**Endoplasmic reticulum junction formation protein lunapark-B (lnpkb), Danio rerio**

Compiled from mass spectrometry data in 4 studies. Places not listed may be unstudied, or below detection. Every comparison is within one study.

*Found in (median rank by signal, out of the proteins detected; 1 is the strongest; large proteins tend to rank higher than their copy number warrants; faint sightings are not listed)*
• sperm — rank 980 of 4700 (1 study)
• brain — rank 450 of 800 (1 study)
• PAC2 cells — rank 1800 of 6400 (1 study)
• embryo — rank 4800 of 7700 (1 study)